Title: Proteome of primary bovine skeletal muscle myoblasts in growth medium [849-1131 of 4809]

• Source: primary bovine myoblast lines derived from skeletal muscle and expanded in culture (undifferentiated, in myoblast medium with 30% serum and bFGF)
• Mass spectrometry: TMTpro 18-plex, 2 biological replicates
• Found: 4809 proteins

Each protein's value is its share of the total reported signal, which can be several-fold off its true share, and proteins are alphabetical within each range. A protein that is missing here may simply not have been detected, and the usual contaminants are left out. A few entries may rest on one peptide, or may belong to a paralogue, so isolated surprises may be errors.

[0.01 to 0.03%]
gene,accession,protein
A0A3Q1LHE1,A0A3Q1LHE1,Septin 9
A0A3Q1LIA1,A0A3Q1LIA1,PTTG1 interacting protein
A0A3Q1LPL8,A0A3Q1LPL8,Thioredoxin related transmembrane protein 3
A0A3Q1LRW6,A0A3Q1LRW6,Ig-like domain-containing protein
A0A3Q1LT67,A0A3Q1LT67,NPC intracellular cholesterol transporter 1
A0A3Q1M4W9,A0A3Q1M4W9,V-type proton ATPase subunit D
A0A3Q1M5U2,A0A3Q1M5U2,Apoptotic chromatin condensation inducer 1
A0A3Q1MGI8,A0A3Q1MGI8,Ribonucleoside-diphosphate reductase
A0A3Q1MLV2,A0A3Q1MLV2,Solute carrier family 25 member 12
A0A3Q1N045,A0A3Q1N045,Uncharacterized protein
A0A3Q1N108,A0A3Q1N108,Leucyl-tRNA synthetase
A0A3Q1N173,A0A3Q1N173,Uncharacterized protein
A0A3Q1N5P3,A0A3Q1N5P3,Protein MEMO1
ABCD3,A0A3Q1LG95,ATP binding cassette subfamily D member 3
ACADSB,Q5EAD4,"Short/branched chain specific acyl-CoA dehydrogenase, mitochondrial"
ACLY,Q32PF2,ATP-citrate synthase
ACTN3,Q0III9,Alpha-actinin-3
ADGRE5,Q8SQA4,Adhesion G protein-coupled receptor E5
ADSL,A3KN12,Adenylosuccinate lyase
AIMP2,Q0II26,Aminoacyl tRNA synthase complex-interacting multifunctional protein 2
ALDH18A1,Q2KJH7,Delta-1-pyrroline-5-carboxylate synthase
ALDH1A1,P48644,Aldehyde dehydrogenase 1A1
ALDH3A2,A0A3Q1LV44,Aldehyde dehydrogenase
APOL,Q3SZ27,MICOS complex subunit MIC27
ARHGAP1,F6RWK1,Rho GTPase activating protein 1
ARMCX3,E1BE36,Armadillo repeat containing X-linked 3
ARSB,A6QLZ3,ARSB protein
ATAD3,A7YWC4,ATPase family AAA domain-containing protein 3
ATP1B1,G3MWR4,Sodium/potassium-transporting ATPase subunit beta
BIN1,E1BNG8,Bridging integrator 1
BLMH,E1BL29,Bleomycin hydrolase
C4A,E1BH06,Complement component 4A
CAMSAP2,G5E5A1,Calmodulin regulated spectrin associated protein family member 2
CAND1,A7MBJ5,Cullin-associated NEDD8-dissociated protein 1
CASKIN2,E1BIJ3,CASK interacting protein 2
CCNYL1,E1BBI6,Cyclin Y like 1
CCT6A,Q3MHL7,T-complex protein 1 subunit zeta
CD36,P26201,Platelet glycoprotein 4
CD82,A0A3Q1NA52,Tetraspanin
CDK1,P48734,Cyclin-dependent kinase 1
CHSY1,F6PU96,Hexosyltransferase
CISD2,Q05B71,CDGSH iron-sulfur domain-containing protein 2
CLINT1,A7Z035,Clathrin interactor 1
CLIP1,A0A3Q1LQZ3,CAP-Gly domain containing linker protein 1
CLTA,P04973,Clathrin light chain A
CNN1,Q2HJ38,Calponin-1
COG2,F1MQ89,Component of oligomeric golgi complex 2
COL11A2,Q32S24,Collagen alpha-2(XI) chain
COL6A1,E1BI98,Collagen type VI alpha 1 chain
COPG1,P53620,Coatomer subunit gamma-1
COPS7A,F6QE33,COP9 signalosome subunit 7A
COX14,Q1RMH3,Cytochrome c oxidase assembly protein COX14
CRELD2,Q2KIT5,Protein disulfide isomerase CRELD2
CRIP2,Q0VFX8,Cysteine-rich protein 2
CRYAB,P02510,Alpha-crystallin B chain
CSE1L,A5D785,Exportin-2
CTNNA1,Q3MHM6,Catenin alpha-1
CTNND1,A0A3Q1LZ84,Catenin delta 1
CYP20A1,Q5E980,Cytochrome P450 20A1
DCTN1,A0A3Q1LJA4,Dynactin subunit 1
DCTN5,Q58D67,Dynactin 4
DDX17,A7E307,DDX17 protein
DDX19B,F1MUT6,RNA helicase
DDX20,F1MRW7,DEAD-box helicase 20
DERL1,Q71SS4,Derlin-1
DHFR,P00376,Dihydrofolate reductase
DHRS1,Q2KIS4,Dehydrogenase/reductase (SDR family) member 1
DHX9,Q28141,ATP-dependent RNA helicase A
DNAJC19,Q3ZBN8,Mitochondrial import inner membrane translocase subunit TIM14
DNAJC3,Q27968,DnaJ homolog subfamily C member 3
DNAJC5,Q29455,DnaJ homolog subfamily C member 5
DNASE2,P56541,Deoxyribonuclease-2-alpha
DPM1,C7FFR6,Dolichol-phosphate mannosyltransferase subunit 1
DRAP1,Q2YDP3,Dr1-associated corepressor
DYNC1H1,E1BDX8,Dynein cytoplasmic 1 heavy chain 1
EFTUD2,A4FUD3,116 kDa U5 small nuclear ribonucleoprotein component
EIF3B,A7MB16,Eukaryotic translation initiation factor 3 subunit B
EIF3C,Q3SYW6,Eukaryotic translation initiation factor 3 subunit C
EIF3L,Q3ZCK1,Eukaryotic translation initiation factor 3 subunit L
EIF4A2,Q3SZ65,Eukaryotic initiation factor 4A-II
EIF5,F1N0F7,Eukaryotic translation initiation factor 5
EMC10,A1A4M2,ER membrane protein complex subunit 10
EMC7,A5PJA8,Endoplasmic reticulum membrane protein complex subunit 7
EPB41L2,A0A3Q1LWK1,Erythrocyte membrane protein band 4.1 like 2
ERP29,P81623,Endoplasmic reticulum resident protein 29
ERP44,Q3T0L2,Endoplasmic reticulum resident protein 44
EXOSC8,Q2KHU3,Exosome complex component RRP43
F1MQ21,F1MQ21,Nestin
F1N365,F1N365,FLII actin remodeling protein
F2Z4J7,F2Z4J7,Chromobox 5
FABP3,P10790,"Fatty acid-binding protein, heart"
FAM3C,A5PKI3,Protein FAM3C
FASN,F1N647,Fatty acid synthase
FBLN1,A0A3Q1MG73,Fibulin-1
FLOT1,Q08DN8,Flotillin-1
FLRT2,F1MVT1,Fibronectin leucine rich transmembrane protein 2
G3MX53,G3MX53,Fibrillarin like 1
GALK1,A6H768,Galactokinase
GALNT16,A6QLD9,Polypeptide N-acetylgalactosaminyltransferase
GART,Q59A32,Trifunctional purine biosynthetic protein adenosine-3
GBA1,Q2KHZ8,Lysosomal acid glucosylceramidase
GFM1,E1BEJ3,"Elongation factor G, mitochondrial"
GHITM,Q3SZK3,Growth hormone inducible transmembrane protein
GMPS,A0A3Q1LR60,Guanine monophosphate synthase
GNAS,P04896,Guanine nucleotide-binding protein G(s) subunit alpha isoforms short
GOLT1B,Q2YDE3,Vesicle transport protein GOT1B
GPX7,A6QLY2,Glutathione peroxidase 7
GPX8,Q2NL01,Probable glutathione peroxidase 8
GUSB,A0A3Q1LMC1,Beta-glucuronidase
HARS1,Q2KI84,"Histidine--tRNA ligase, cytoplasmic"
HMGN4,Q2YDK4,High mobility group nucleosome-binding domain-containing protein 4
HNRNPUL2,E1BNQ9,Heterogeneous nuclear ribonucleoprotein U-like protein 2
HP1BP3,Q08DU9,Heterochromatin protein 1-binding protein 3
IDH1,Q9XSG3,Isocitrate dehydrogenase [NADP] cytoplasmic
IDH3B,O77784,"Isocitrate dehydrogenase [NAD] subunit beta, mitochondrial"
IDI1,Q1LZ95,Isopentenyl-diphosphate Delta-isomerase 1
IGFBP6,Q05718,Insulin-like growth factor-binding protein 6
IMPA1,P20456,Inositol monophosphatase 1
ITGA1,F1MMN6,Integrin subunit alpha 1
IVD,Q3SZI8,"Isovaleryl-CoA dehydrogenase, mitochondrial"
IVNS1ABP,A0A3Q1M681,BTB domain-containing protein
KLRG2,F1MYJ2,Killer cell lectin like receptor G2
LAP3,P00727,Cytosol aminopeptidase
LMNB2,F1MJI7,Lamin B2
LOC506828,F1MJK3,Pregnancy zone protein
LOC515570,F1MF76,Uncharacterized protein
LRPAP1,Q148K7,LDL receptor related protein associated protein 1
LRRC59,Q5E9X4,Leucine-rich repeat-containing protein 59
LYRM4,Q0VCG0,LYR motif-containing protein 4
MAEA,Q3MHJ2,E3 ubiquitin-protein transferase MAEA
MAP2K1,Q0VD16,MAP2K1 protein
MCM5,Q0V8B7,DNA replication licensing factor MCM5
ME1,A0A3Q1MWC7,Malic enzyme
ME2,A0A3Q1MWG7,Malic enzyme
MMS19,E1BP36,MMS19 nucleotide excision repair protein homolog
MRPL16,Q3T0J3,Large ribosomal subunit protein uL16m
MRPL30,Q58DV5,Large ribosomal subunit protein uL30m
MRPS22,A0A3Q1MUW8,"28S ribosomal protein S22, mitochondrial"
MYBBP1A,E1BKX3,MYB binding protein 1a
MYH3,A6QPA6,MYH3 protein
MYL9,Q1LZF9,Myosin regulatory light polypeptide 9
MYO19,G3MZU4,Myosin XIX
MYOF,F1N3I4,Myoferlin
NAA15,F1N4V5,"N(alpha)-acetyltransferase 15, NatA auxiliary subunit"
NAA50,Q0IIJ0,N-alpha-acetyltransferase 50
NAGA,Q58DH9,Alpha-N-acetylgalactosaminidase
NAP1L4,Q2TA40,Nucleosome assembly protein 1-like 4
NARS,Q2KJG3,"Asparagine--tRNA ligase, cytoplasmic"
NDUFA10,A0A3Q1LPX6,"NADH dehydrogenase [ubiquinone] 1 alpha subcomplex subunit 10, mitochondrial"
NDUFA2,Q02370,NADH dehydrogenase [ubiquinone] 1 alpha subcomplex subunit 2
NDUFA4,Q01321,Cytochrome c oxidase subunit NDUFA4
NDUFA7,Q05752,NADH dehydrogenase [ubiquinone] 1 alpha subcomplex subunit 7
NDUFB11,Q8HXG5,"NADH dehydrogenase [ubiquinone] 1 beta subcomplex subunit 11, mitochondrial"
NDUFB6,Q02367,NADH dehydrogenase [ubiquinone] 1 beta subcomplex subunit 6
NDUFS3,P23709,"NADH dehydrogenase [ubiquinone] iron-sulfur protein 3, mitochondrial"
NDUFV1,P25708,"NADH dehydrogenase [ubiquinone] flavoprotein 1, mitochondrial"
NME1-2,P52175,Nucleoside diphosphate kinase A 2
NME3,A5PK70,Nucleoside diphosphate kinase
NOB1,Q3T042,RNA-binding protein NOB1
NOP56,Q3SZ63,Nucleolar protein 56
NPTN,A0A3Q1LL79,Neuroplastin
NUCKS1,Q29S11,Nuclear ubiquitous casein and cyclin-dependent kinase substrate 1
NUP50,F1MZD9,Nucleoporin 50
P3H4,F1MC10,Prolyl 3-hydroxylase family member 4 (non-enzymatic)
P4HA1,Q1RMU3,Prolyl 4-hydroxylase subunit alpha-1
PABPN1,Q28165,Polyadenylate-binding protein 2
PACSIN2,Q1RMR9,Protein kinase C and casein kinase substrate in neurons 2
PARK7,Q5E946,Parkinson disease protein 7 homolog
PCK2,F1MDS3,"Phosphoenolpyruvate carboxykinase 2, mitochondrial"
PCNP,Q32PF3,PEST proteolytic signal-containing nuclear protein
PDCD5,Q2HJH9,Programmed cell death protein 5
PDHX,P22439,Pyruvate dehydrogenase protein X component
PDIA6,F6QH94,Protein disulfide isomerase family A member 6
PDLIM4,Q3T005,PDZ and LIM domain protein 4
PHB1,Q3T165,Prohibitin 1
PHGDH,Q5EAD2,D-3-phosphoglycerate dehydrogenase
PHKA1,G3X778,Phosphorylase b kinase regulatory subunit
PITPNA,Q2HJ54,Phosphatidylinositol transfer protein alpha isoform
PLAU,Q05589,Urokinase-type plasminogen activator
PLD3,Q2KJJ8,5'-3' exonuclease PLD3
PLOD1,A0A3Q1M7Y8,"Procollagen-lysine,2-oxoglutarate 5-dioxygenase 1"
PMPCA,Q0P5M8,Mitochondrial-processing peptidase subunit alpha
PPA1,P37980,Inorganic pyrophosphatase
PPBP,F1MD83,C-X-C motif chemokine
PPP1CB,Q3SWW9,Serine/threonine-protein phosphatase PP1-beta catalytic subunit
PPP1R14B,G3N0C3,Protein phosphatase 1 regulatory subunit 14
PPT1,P45478,Palmitoyl-protein thioesterase 1
PRAF2,Q2KHX3,PRA1 family protein 2
PRKACA,P00517,cAMP-dependent protein kinase catalytic subunit alpha
PRKAR1A,P00514,cAMP-dependent protein kinase type I-alpha regulatory subunit
PRKCI,F1MQ96,Protein kinase C
PRPSAP2,A2VDS0,Phosphoribosyl pyrophosphate synthase-associated protein 2
PRXL2B,Q58CY6,Prostamide/prostaglandin F synthase
PSIP1,Q8MJG1,PC4 and SFRS1-interacting protein
PSMA2,Q3T0Y5,Proteasome subunit alpha type-2
PSMB5,Q32KL2,Proteasome subunit beta type-5
PSMC1,A4FUZ3,"Proteasome (Prosome, macropain) 26S subunit, ATPase, 1"
PSMC2,Q5E9F9,26S proteasome regulatory subunit 7
PSMD2,P56701,26S proteasome non-ATPase regulatory subunit 2
PSMD6,F1MXE4,26S proteasome non-ATPase regulatory subunit 6
PSMD7,Q3ZBD0,26S proteasome non-ATPase regulatory subunit 7
PSMG2,Q2NL24,Proteasome assembly chaperone 2
PSPC1,Q1LZD9,Paraspeckle component 1
PUM1,A0A3Q1LKE6,Pumilio RNA binding family member 1
PUM3,A2VDN9,KIAA0020 protein
RAB10,A6QLS9,RAB10 protein
RAB13,Q58DS5,Ras-related protein Rab-13
RAB5A,Q0IIG7,Ras-related protein Rab-5A
RAB5B,F1MNI4,"RAB5B, member RAS oncogene family"
RAB5C,Q58DS9,Ras-related protein Rab-5C
RAI14,A0A3Q1MVC6,Retinoic acid induced 14
RALA,Q3ZCK2,RAS like proto-oncogene A
RAP2B,A4IFU2,RAP2B protein
RARS1,A7YW98,"Arginine--tRNA ligase, cytoplasmic"
RBM17,A7MB77,RBM17 protein
RPF2,Q2YDN6,Ribosome production factor 2 homolog
RPL9,Q3SYR7,Large ribosomal subunit protein uL6
RPS27,Q2KHT7,Small ribosomal subunit protein eS27
RRP15,Q3T062,RRP15-like protein
RSL1D1,A4FV97,Ribosomal L1 domain-containing protein 1
RUVBL2,A0A3Q1M1D5,RuvB-like helicase
SAFB,A5PJP2,SAFB protein
SARS1,Q9GMB8,"Serine--tRNA ligase, cytoplasmic"
SCAMP3,Q58DR5,Secretory carrier-associated membrane protein 3
SCARB2,A0A3S5ZPN6,Scavenger receptor class B member 2
SCFD1,E1BG76,Sec1 family domain containing 1
SCP2,P07857,Sterol carrier protein 2
SDF2L1,Q3T083,Stromal cell-derived factor 2-like protein 1
SDHA,P31039,"Succinate dehydrogenase [ubiquinone] flavoprotein subunit, mitochondrial"
SEC22B,A0A3Q1MMA1,"SEC22 homolog B, vesicle trafficking protein"
SEC24C,A0A3Q1LU21,"SEC24 homolog C, COPII coat complex component"
SEC61A2,Q2KHX4,Protein transport protein Sec61 subunit alpha isoform 2
SEC62,F1MUP3,"SEC62 homolog, preprotein translocation factor"
SERPINB8,Q5BIR5,Serpin B8
SF3A1,A2VDN6,Splicing factor 3A subunit 1
SF3A3,Q3SWY7,Splicing factor 3a subunit 3
SLC29A1,A0A3Q1MJQ0,Solute carrier family 29 member 1
SLC2A1,P27674,"Solute carrier family 2, facilitated glucose transporter member 1"
SLC30A7,A4IFD7,Zinc transporter 7
SLC43A2,Q0VCM6,Large neutral amino acids transporter small subunit 4
SNRNP70,Q1RMR2,U1 small nuclear ribonucleoprotein 70 kDa
SNRPD1,Q3ZC10,Small nuclear ribonucleoprotein Sm D1
SNU13,Q3B8S0,NHP2-like protein 1
SPTAN1,A0A3Q1NKL1,"Spectrin alpha, non-erythrocytic 1"
SRP72,E1BB38,Signal recognition particle subunit SRP72
SRPRA,Q3MHE8,Signal recognition particle receptor subunit alpha
SRPRB,F1MLG1,SRP receptor subunit beta
SRRT,A4IFB1,Serrate RNA effector molecule homolog
SSRP1,A6QQT5,FACT complex subunit SSRP1
STMN1,Q3T0C7,Stathmin
STT3B,A5D7G6,STT3 oligosaccharyltransferase complex catalytic subunit B
STUB1,E1B7G3,STIP1 homology and U-box containing protein 1
SUCLA2,F1MGC0,Succinate--CoA ligase
SULT1A1,P50227,Sulfotransferase 1A1
SURF6,Q0VCY3,Surfeit locus protein 6
TBCB,Q5E951,Tubulin-folding cofactor B
TBCE,Q32KS0,Tubulin-specific chaperone E
TES,Q2YDE9,Testin
THOP1,Q1JPJ8,Thimet oligopeptidase
TIAL1,F2Z4H8,TIA1 cytotoxic granule associated RNA binding protein like 1
TINAGL1,E1B9H1,Tubulointerstitial nephritis antigen like 1
TIPRL,A0A3Q1MI24,TOR signaling pathway regulator
TMEM129,Q08DK0,E3 ubiquitin-protein ligase TM129
TMEM165,E1B731,GDT1 family protein
TNNI1,G3MYN5,"Troponin I1, slow skeletal type"
TOP1,F1MN93,DNA topoisomerase I
TOR1A,A0A3Q1MQM0,Torsin
TRAM1,Q9GKZ4,Translocating chain-associated membrane protein 1
TRAP1,Q2TBI4,"Heat shock protein 75 kDa, mitochondrial"
TRIM25,A0A3Q1LSP2,Tripartite motif containing 25
TSC22D2,E1BCC2,TSC22 domain family member 2
TUSC3,Q32L57,Dolichyl-diphosphooligosaccharide--protein glycosyltransferase subunit TUSC3
TWF1,Q56JV6,Twinfilin-1
TWF2,A2VDX0,TWF2 protein
TXNL1,A0A3Q1LKV8,Thioredoxin like 1
UBA5,A7MAZ3,Ubiquitin-like modifier-activating enzyme 5
UBTF,F1MCZ7,Upstream binding transcription factor
UGP2,Q07130,UTP--glucose-1-phosphate uridylyltransferase
VARS2,F1N6L1,"Valyl-tRNA synthetase 2, mitochondrial"
VBP1,Q2TBX2,Prefoldin subunit 3
WDR43,F1MCK7,WD repeat domain 43
XPO1,E1BE98,Exportin 1
YES1,A7MB57,Tyrosine-protein kinase